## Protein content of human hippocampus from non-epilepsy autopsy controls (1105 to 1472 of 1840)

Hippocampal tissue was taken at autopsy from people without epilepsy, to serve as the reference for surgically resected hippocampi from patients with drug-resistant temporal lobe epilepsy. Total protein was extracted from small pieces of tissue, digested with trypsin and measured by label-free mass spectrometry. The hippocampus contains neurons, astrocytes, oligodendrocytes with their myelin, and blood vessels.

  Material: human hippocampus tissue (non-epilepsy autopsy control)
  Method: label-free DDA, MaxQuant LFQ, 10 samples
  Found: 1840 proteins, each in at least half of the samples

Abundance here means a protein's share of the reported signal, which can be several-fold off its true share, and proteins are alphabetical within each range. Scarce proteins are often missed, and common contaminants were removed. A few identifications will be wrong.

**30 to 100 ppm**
  AAK1
  ABLIM1
  ACAD8
  ACADSB
  ACADVL
  ACO1
  ACP1
  ACSL1
  ACSS1
  ACTN2
  ACYP1
  ADSS2
  AGAP3
  AGK
  AHCYL2
  AHSG
  ALDH1L1
  ANK3
  ANLN
  ANXA2/ANXA2P2
  AP3M2
  APLP1
  APOB
  APOOL
  APPL1
  ARFGAP1
  ARHGAP35
  ARHGDIB
  ARHGEF2
  ARHGEF7
  ASS1
  ATCAY
  ATP6AP1
  ATXN10
  AUH
  BAG3
  BANF1
  BCAP29
  BCKDHA
  BDH1
  BRAF
  C3
  CAB39
  CACNG8
  CAMK1
  CAPG
  CAPN1
  CAPN2
  CAPNS1
  CAPRIN1
  CARMIL2
  CASK
  CASKIN1
  CAT
  CCDC6
  CCNY
  CDH13
  CDS2
  CEP170
  CHL1
  CHORDC1
  CISD2
  CKAP5
  CLASP1
  CLSTN1
  CMBL
  CNTNAP2
  COL4A2
  COMT
  COPS4
  COPS7A
  CORO2B
  CPLX1
  CPPED1
  CRKL
  CSDE1
  CSE1L
  CTPS1
  CUL5
  CYB5R1
  CYRIA
  DARS1
  DDAH2
  DDB1
  DDOST
  DDX17
  DDX39B
  DDX6
  DIABLO
  DIRAS2
  DLG1
  DLGAP3
  DNAJC11
  DST
  DTD1
  DTNA
  DUF3456
  DYNC1I2
  ECHDC1
  EEA1
  EIF1/EIF1B
  EIF2S2
  EIF2S3/EIF2S3B
  EIF4G1
  EIF5
  EPHA4
  EPRS1
  ERH
  ERLIN2
  ETFDH
  FAHD2A/FAHD2B
  FAIM2
  FARP1
  FAT3
  FBXL16
  FGA
  FGB
  FKBP8
  FMNL2
  FN3KRP
  FSD1
  FSD1L
  FXYD6
  FYN
  G3BP2
  G6PD
  GABBR1
  GAS7
  GDAP1L1
  GFUS
  GLIPR2
  GNA11
  GNA13
  GNB5
  GNL1
  GNPDA1
  GPX1
  GRIA1
  GRIPAP1
  GSK3B
  GSPT2/GSPT1
  GSTT1
  HACD3
  HBG1
  HDGFL3
  HGS
  HIBADH
  HNRNPH3
  HNRNPM
  HNRNPR
  HOMER1
  HP1BP3
  HPCAL1
  HSBP1
  HSD17B12
  HSDL2
  HUWE1
  IARS1
  IDH1
  IGHG3
  IGHM
  IGSF21
  ILF3
  IPO5
  KCTD12
  KHSRP
  KIF1A
  KIF5B
  KIT
  LGALS3
  LGALS3BP
  LGALSL
  LINGO1
  LLGL1
  LMNB2
  LNPK
  LONP1
  LRRC59
  MACF1
  MADD
  MAP2K2
  MAPK10
  MAT2B
  MATR3
  MBLAC2
  MCCC2
  MFN2
  MGLL
  MLF2
  MMUT
  MT-CO1
  MTURN
  MTX1
  MTX2
  MYL6B
  NADK2
  NDUFA6
  NDUFB6
  NECAB2
  NEO1
  NIF3L1
  NIT2
  NSFL1C
  NUCB1
  NUDT5
  NUMBL
  OCIAD1
  OCRL
  OGA
  ORM1
  PA2G4
  PACSIN2
  PAK2
  PAK3
  PALM2AKAP2
  PALS2
  PBXIP1
  PCCB
  PCYT2
  PDAP1
  PDCD5
  PDE1A
  PDPK1/PDPK2P
  PEX5L
  PFDN6
  PIP4K2C
  PIP5K1C
  PKIA
  PLCD1
  PLEKHB1
  PLIN3
  PLPPR4
  PLS3
  PNP
  PPA2
  PPFIA3
  PPIF
  PPP1CC
  PPP1R12A
  PPP1R9B
  PPP2R5E
  PREPL
  PRKCE
  PRPSAP2
  PRRT1
  PSMA4
  PSMB4
  PSMC1
  PSMC2
  PSMC4
  PSMC5
  PSMD1
  PSMD12
  PSMD3
  PSMD6
  PSMD8
  PSMD9
  PSME1
  PTPRA
  QKI
  RAB21
  RAB23
  RAB3B
  RAB8A
  RACK1
  RARS1
  RASAL1
  RBMX
  RELCH
  RGS7
  RHEB
  RHOG
  RPL11
  RPL13A/RPL13AP3
  RPL17
  RPL19
  RPL28
  RPL7A
  RPLP0
  RPN1
  RPS10
  RPS13
  RPS14
  RPS16
  RPS18
  RPS23
  RPS26P11/RPS26
  RPS28
  RPS3
  RPS8
  S100A16
  S100A6
  SBDS
  SBF1
  SCAMP3
  SCARB2
  SCCPDH
  SCN2A
  SEC14L2
  SEC22B
  SEC23A
  SFPQ
  SGTB
  SLC12A2
  SLC16A1
  SLC2A1
  SLC32A1
  SLC44A2
  SLC4A10
  SLC7A14
  SLC9A6
  SND1
  SNPH
  SNTB1
  SNX1
  SORD
  SRCIN1
  SRGAP2/SRGAP2B/SRGAP2C
  STAM
  STAT1
  STOM
  STOML2
  STUB1
  STXBP6
  SYN3
  SYNPO
  SYT7
  TAGLN2
  TBCD
  TCEAL5
  TFAM
  TIMM13
  TIMM44
  TIPRL
  TMED10
  TMED9
  TMT1A
  TNC
  TOMM22
  TRAPPC3
  TSFM
  TSN
  TST
  TTC1
  UBA6
  UBE2O
  UBE2V2
  UBQLN1
  UBQLN2
  UFM1
  UQCR10
  USP7
  VAC14
  VAMP1
  VARS1
  VAT1L
  VCL
  VGF
  VPS26A
  VPS26B
  WDR37
  WDR47
  WDR7
  WIPF3
  XPNPEP1
  XPO1
  XRCC6
  ZC2HC1A